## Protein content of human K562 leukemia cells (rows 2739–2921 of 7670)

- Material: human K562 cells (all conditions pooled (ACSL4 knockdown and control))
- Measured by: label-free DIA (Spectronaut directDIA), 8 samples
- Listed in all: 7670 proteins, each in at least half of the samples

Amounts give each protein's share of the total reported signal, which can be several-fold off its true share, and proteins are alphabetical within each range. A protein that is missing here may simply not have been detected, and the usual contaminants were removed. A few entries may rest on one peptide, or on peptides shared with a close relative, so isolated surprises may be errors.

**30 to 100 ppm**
ABCC4 (ATP-binding cassette sub-family C member 4) [O15439]; ADI1 (Acireductone dioxygenase) [Q9BV57]; ADPRS (ADP-ribosylhydrolase ARH3) [Q9NX46]; ARMC8 (Armadillo repeat-containing protein 8) [Q8IUR7]; ARPC1A (Actin-related protein 2/3 complex subunit 1A) [Q92747]; ATP2A3 (Sarcoplasmic/endoplasmic reticulum calcium ATPase 3) [Q93084]; BMS1 (Ribosome biogenesis protein BMS1 homolog) [Q14692]; C11orf54 (Ester hydrolase C11orf54) [Q9H0W9]; C8orf33 (UPF0488 protein C8orf33) [Q9H7E9]; CD46 (Membrane cofactor protein) [P15529]; CEP170 (Centrosomal protein of 170 kDa) [Q5SW79]; CHMP4A (Charged multivesicular body protein 4a) [Q9BY43]; CLCC1 (Chloride channel CLIC-like protein 1) [Q96S66]; CMSS1 (Protein CMSS1) [Q9BQ75]; CNIH4 (Protein cornichon homolog 4) [Q9P003]; CNPY2 (Protein canopy homolog 2) [Q9Y2B0]; COIL (Coilin) [P38432]; COL18A1 (Collagen alpha-1(XVIII) chain) [P39060]; CPT1A (Carnitine O-palmitoyltransferase 1, liver isoform) [P50416]; CRK (Adapter molecule crk) [P46108]; CSTF2T (Cleavage stimulation factor subunit 2 tau variant) [Q9H0L4].
CUSTOS (Protein CUSTOS) [Q96C57]; CYB561D2 (Transmembrane reductase CYB561D2) [O14569]; CYP51A1 (Lanosterol 14-alpha demethylase) [Q16850]; DDX28 (Probable ATP-dependent RNA helicase DDX28) [Q9NUL7]; DNAAF10 (Dynein axonemal assembly factor 10) [Q96MX6]; DPH5 (Diphthine methyl ester synthase) [Q9H2P9]; DTD1 (D-aminoacyl-tRNA deacylase 1) [Q8TEA8]; EFL1 (Elongation factor-like GTPase 1) [Q7Z2Z2]; EMC8 (ER membrane protein complex subunit 8) [O43402]; EML3 (Echinoderm microtubule-associated protein-like 3) [Q32P44]; EYA3 (Protein phosphatase EYA3) [Q99504]; FBXO7 (F-box only protein 7) [Q9Y3I1]; FERMT3 (Fermitin family homolog 3) [Q86UX7]; GLB1 (Beta-galactosidase) [P16278]; GLMN (Glomulin) [Q92990]; GNAS (Guanine nucleotide-binding protein G(s) subunit alpha isoforms XLas) [Q5JWF2]; GPAA1 (GPI-anchor transamidase component GPAA1) [O43292]; GPKOW (G-patch domain and KOW motifs-containing protein) [Q92917]; GSK3B (Glycogen synthase kinase-3 beta) [P49841]; GTF2H2 (General transcription factor IIH subunit 2) [Q13888]; GTF2H4 (General transcription factor IIH subunit 4) [Q92759].
INTS13 (Integrator complex subunit 13) [Q9NVM9]; IPO11 (Importin-11) [Q9UI26]; KRTCAP2 (Dolichyl-diphosphooligosaccharide--protein glycosyltransferase subunit KCP2) [Q8N6L1]; LACTB2 (Endoribonuclease LACTB2) [Q53H82]; LCTL (Lactase-like protein) [Q6UWM7]; LTN1 (E3 ubiquitin-protein ligase listerin) [O94822]; LYPLA2 (Acyl-protein thioesterase 2) [O95372]; MAEA (E3 ubiquitin-protein transferase MAEA) [Q7L5Y9]; MAGEA1 (Melanoma-associated antigen 1) [P43355]; MAK16 (Protein MAK16 homolog) [Q9BXY0]; MAP1S (Microtubule-associated protein 1S) [Q66K74]; MAP7D1 (MAP7 domain-containing protein 1) [Q3KQU3]; MCU (Calcium uniporter protein, mitochondrial) [Q8NE86]; ME1 (NADP-dependent malic enzyme) [P48163]; METAP1 (Methionine aminopeptidase 1) [P53582]; METTL5 (rRNA N(6)-adenosine-methyltransferase METTL5) [Q9NRN9]; MFAP1 (Microfibrillar-associated protein 1) [P55081]; MICAL2 ([F-actin]-monooxygenase MICAL2) [O94851]; MICOS13 (MICOS complex subunit MIC13) [Q5XKP0]; MORC3 (MORC family CW-type zinc finger protein 3) [Q14149]; MRPL53 (Large ribosomal subunit protein mL53) [Q96EL3].
MRPS12 (Small ribosomal subunit protein uS12m) [O15235]; MRPS30 (Large ribosomal subunit protein mL65) [Q9NP92]; MRPS9 (Small ribosomal subunit protein uS9m) [P82933]; MTHFSD (Methenyltetrahydrofolate synthase domain-containing protein) [Q2M296]; MYADM (Myeloid-associated differentiation marker) [Q96S97]; MYO1C (Unconventional myosin-Ic) [O00159]; NBAS (NBAS subunit of NRZ tethering complex) [A2RRP1]; NCK1 (SH2/SH3 adapter protein NCK1) [P16333]; NCOA5 (Nuclear receptor coactivator 5) [Q9HCD5]; NDUFS4 (NADH dehydrogenase [ubiquinone] iron-sulfur protein 4, mitochondrial) [O43181]; NECTIN2 (Nectin-2) [Q92692]; NIT2 (Omega-amidase NIT2) [Q9NQR4]; NUDT16 (U8 snoRNA-decapping enzyme) [Q96DE0]; NUDT4B (Diphosphoinositol polyphosphate phosphohydrolase NUDT4B) [A0A024RBG1]; OPA3 (Optic atrophy 3 protein) [Q9H6K4]; ORC3 (Origin recognition complex subunit 3) [Q9UBD5]; OSBPL3 (Oxysterol-binding protein-related protein 3) [Q9H4L5]; PAM16 (Mitochondrial import inner membrane translocase subunit TIM16) [Q9Y3D7]; PARP12 (Protein mono-ADP-ribosyltransferase PARP12) [Q9H0J9]; PBRM1 (Protein polybromo-1) [Q86U86]; PDF (Peptide deformylase, mitochondrial) [Q9HBH1].
PDLIM5 (PDZ and LIM domain protein 5) [Q96HC4]; PFDN2 (Prefoldin subunit 2) [Q9UHV9]; PIK3CG (Phosphatidylinositol 4,5-bisphosphate 3-kinase catalytic subunit gamma isoform) [P48736]; POLA2 (DNA polymerase alpha subunit B) [Q14181]; POLR3E (DNA-directed RNA polymerase III subunit RPC5) [Q9NVU0]; PPCS (Phosphopantothenate--cysteine ligase) [Q9HAB8]; PPP2R5A (Serine/threonine-protein phosphatase 2A 56 kDa regulatory subunit alpha isoform) [Q15172]; PPP4R3B (Serine/threonine-protein phosphatase 4 regulatory subunit 3B) [Q5MIZ7]; PPT2 (Lysosomal thioesterase PPT2) [Q9UMR5]; PRKCI (Protein kinase C iota type) [P41743]; PRKRA (Interferon-inducible double-stranded RNA-dependent protein kinase activator A) [O75569]; PURB (Transcriptional regulator protein Pur-beta) [Q96QR8]; PXMP2 (Peroxisomal membrane protein 2) [Q9NR77]; PYGL (Glycogen phosphorylase, liver form) [P06737]; RAB4A (Ras-related protein Rab-4A) [P20338]; RANBP9 (Ran-binding protein 9) [Q96S59]; RHAG (Ammonium transporter Rh type A) [Q02094]; RNGTT (mRNA-capping enzyme) [O60942]; ROCK1 (Rho-associated protein kinase 1) [Q13464]; RPIA (Ribose-5-phosphate isomerase) [P49247]; RPRD1A (Regulation of nuclear pre-mRNA domain-containing protein 1A) [Q96P16].
RPS19BP1 (Active regulator of SIRT1) [Q86WX3]; RYR3 (Ryanodine receptor 3) [Q15413]; SCAF1 (Splicing factor, arginine/serine-rich 19) [Q9H7N4]; SCYL1 (N-terminal kinase-like protein) [Q96KG9]; SDHD (Succinate dehydrogenase [ubiquinone] cytochrome b small subunit, mitochondrial) [O14521]; SIRT2 (NAD-dependent protein deacetylase sirtuin-2) [Q8IXJ6]; SLC25A36 (Solute carrier family 25 member 36) [Q96CQ1]; SLC30A1 (Proton-coupled zinc antiporter SLC30A1) [Q9Y6M5]; SMAP (Small acidic protein) [O00193]; SMN1 (Survival motor neuron protein) [Q16637]; SNIP1 (Smad nuclear-interacting protein 1) [Q8TAD8]; STK38 (Serine/threonine-protein kinase 38) [Q15208]; STXBP1 (Syntaxin-binding protein 1) [P61764]; TFIP11 (Tuftelin-interacting protein 11) [Q9UBB9]; THUMPD3 (tRNA (guanine(6)-N(2))-methyltransferase THUMP3) [Q9BV44]; TIMM29 (Mitochondrial import inner membrane translocase subunit Tim29) [Q9BSF4]; TMEM11 (Transmembrane protein 11, mitochondrial) [P17152]; TMEM126A (Transmembrane protein 126A) [Q9H061]; TMEM14C (Transmembrane protein 14C) [Q9P0S9]; TMEM41A (Transmembrane protein 41A) [Q96HV5]; TNPO2 (Transportin-2) [O14787].
TP53BP1 (TP53-binding protein 1) [Q12888]; TRAPPC2L (Trafficking protein particle complex subunit 2-like protein) [Q9UL33]; TRIM56 (E3 ubiquitin-protein ligase TRIM56) [Q9BRZ2]; UBE2Z (Ubiquitin-conjugating enzyme E2 Z) [Q9H832]; UBL4A (Ubiquitin-like protein 4A) [P11441]; UQCC1 (Ubiquinol-cytochrome c reductase complex assembly factor 1) [Q9NVA1]; UQCC2 (Ubiquinol-cytochrome c reductase complex assembly factor 2) [Q9BRT2]; USP3 (Ubiquitin carboxyl-terminal hydrolase 3) [Q9Y6I4]; UTP18 (U3 small nucleolar RNA-associated protein 18 homolog) [Q9Y5J1]; VPS13C (Intermembrane lipid transfer protein VPS13C) [Q709C8]; VPS16 (Vacuolar protein sorting-associated protein 16 homolog) [Q9H269]; VPS45 (Vacuolar protein sorting-associated protein 45) [Q9NRW7]; VPS51 (Vacuolar protein sorting-associated protein 51 homolog) [Q9UID3]; WASHC2A (WASH complex subunit 2A) [Q641Q2]; WDR70 (WD repeat-containing protein 70) [Q9NW82]; ZNF706 (Zinc finger protein 706) [Q9Y5V0].

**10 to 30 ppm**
ABT1 (Activator of basal transcription 1) [Q9ULW3]; ACSS2 (Acetyl-coenzyme A synthetase, cytoplasmic) [Q9NR19]; AGRN (Agrin) [O00468]; ALDH6A1 (Methylmalonate-semialdehyde/malonate-semialdehyde dehydrogenase [acylating], mitochondrial) [Q02252]; ATG4B (Cysteine protease ATG4B) [Q9Y4P1]; CNPY3 (Protein canopy homolog 3) [Q9BT09]; CUX2 (Homeobox protein cut-like 2) [O14529]; DHX8 (ATP-dependent RNA helicase DHX8) [Q14562]; DMAP1 (DNA methyltransferase 1-associated protein 1) [Q9NPF5]; DNAJC6 (Auxilin) [O75061]; DOCK11 (Dedicator of cytokinesis protein 11) [Q5JSL3]; DOCK2 (Dedicator of cytokinesis protein 2) [Q92608]; EIF2B2 (Translation initiation factor eIF2B subunit beta) [P49770]; FAM120A (Constitutive coactivator of PPAR-gamma-like protein 1) [Q9NZB2]; GCDH (Glutaryl-CoA dehydrogenase, mitochondrial) [Q92947]; GLA (Alpha-galactosidase A) [P06280]; INPP1 (Inositol polyphosphate 1-phosphatase) [P49441]; INTS1 (Integrator complex subunit 1) [Q8N201]; IQSEC1 (IQ motif and SEC7 domain-containing protein 1) [Q6DN90]; L2HGDH (L-2-hydroxyglutarate dehydrogenase, mitochondrial) [Q9H9P8]; MARK3 (MAP/microtubule affinity-regulating kinase 3) [P27448].
MAVS (Mitochondrial antiviral-signaling protein) [Q7Z434]; MBD2 (Methyl-CpG-binding domain protein 2) [Q9UBB5]; MGAT2 (Alpha-1,6-mannosyl-glycoprotein 2-beta-N-acetylglucosaminyltransferase) [Q10469]; MRPS5 (Small ribosomal subunit protein uS5m) [P82675]; NCKAP1 (Nck-associated protein 1) [Q9Y2A7]; NOL11 (Nucleolar protein 11) [Q9H8H0]; PATL1 (Protein PAT1 homolog 1) [Q86TB9]; PCLAF (PCNA-associated factor) [Q15004]; PCYT1B (Choline-phosphate cytidylyltransferase B) [Q9Y5K3]; PLCH1 (1-phosphatidylinositol 4,5-bisphosphate phosphodiesterase eta-1) [Q4KWH8]; POLR3C (DNA-directed RNA polymerase III subunit RPC3) [Q9BUI4]; PPM1B (Protein phosphatase 1B) [O75688]; PPP6R1 (Serine/threonine-protein phosphatase 6 regulatory subunit 1) [Q9UPN7]; RFC1 (Replication factor C subunit 1) [P35251]; RRS1 (Ribosome biogenesis regulatory protein homolog) [Q15050]; SLC25A19 (Mitochondrial thiamine pyrophosphate carrier) [Q9HC21]; SLC5A6 (Sodium-dependent multivitamin transporter) [Q9Y289]; TRIP6 (Thyroid receptor-interacting protein 6) [Q15654]; TRMT61A (tRNA (adenine(58)-N(1))-methyltransferase catalytic subunit TRMT61A) [Q96FX7]; ZMYM4 (Zinc finger MYM-type protein 4) [Q5VZL5].